BSC6 (Bypass of stop codon protein 6) in Saccharomyces cerevisiae

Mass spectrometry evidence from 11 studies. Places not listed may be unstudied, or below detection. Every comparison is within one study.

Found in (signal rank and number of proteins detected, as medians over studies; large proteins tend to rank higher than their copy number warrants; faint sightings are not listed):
cultured cells — rank 2200 of 3200 (3 studies, 2000 to 2500)

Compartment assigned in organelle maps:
Golgi apparatus — yeast cells

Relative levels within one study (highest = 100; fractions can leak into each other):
fractions of cultured cells: carbonate-washed membranes 100, ER membranes, Rtn1 immunoisolation 81, crude membranes 47, whole 18

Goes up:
vacuoles isolated from Saccharomyces cerevisiae cells; vps1 deletion vs wild type: 3.6× (n=3)

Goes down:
Saccharomyces cerevisiae cells grown in synthetic complete glucose medium; ups1Δ vs wild type: 1.8× (n=4)

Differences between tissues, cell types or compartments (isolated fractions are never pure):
Saccharomyces cerevisiae cells expressing Elo3 bait grown in SCD complete medium; Elo3-isolated ER membranes vs whole cell lysate: 5.8× higher (n=3)

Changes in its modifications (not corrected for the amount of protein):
S283 phosphorylation (Q08280): Saccharomyces cerevisiae wild-type cells grown in synthetic dextrose complete medium; nitrogen starvation vs exponential growth, wild type: 2.1× lower (n=6)
S33 phosphorylation (Q08280): Saccharomyces cerevisiae wild-type cells grown in synthetic dextrose complete medium; nitrogen starvation vs exponential growth, wild type: 8.1× higher (n=6)
S37 phosphorylation (Q08280): Saccharomyces cerevisiae BY4741 cells; starvation vs exponential growth: 4.1× lower (n=2)
S41 phosphorylation (Q08280): Saccharomyces cerevisiae cells grown in SD medium; 8 days of starvation vs exponential growth, both untreated: quantified only in exponential untreated (n=3)
S41 phosphorylation (Q08280): Saccharomyces cerevisiae BY4741 cells; starvation vs exponential growth: 4× lower (n=2)